sub1b Activated RNA polymerase II transcriptional coactivator p15, Danio rerio [Q6DGP6]

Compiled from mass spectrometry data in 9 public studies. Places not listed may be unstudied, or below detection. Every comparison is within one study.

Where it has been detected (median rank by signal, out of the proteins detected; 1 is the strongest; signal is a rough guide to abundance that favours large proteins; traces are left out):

* testis  #170 of 1100 (1 study)
* sperm  #580 of 4700 (1 study)
* eye  #490 of 2700 (1 study)
* endothelial cells  #440 of 2000 (1 study)
* PAC2 cells  #1000 of 6400 (1 study)
* larval trunk  #1300 of 5700 (1 study)
* embryo  #1200 of 3800 (1 study)
* heart  #740 of 1200 (1 study)
* ventricle  #1600 of 5000 (1 study)
* atrium  #1600 of 5300 (1 study)

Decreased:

* bbs1 knockout vs wild type, in whole eyes of adult zebrafish: 1.7-fold (n=4)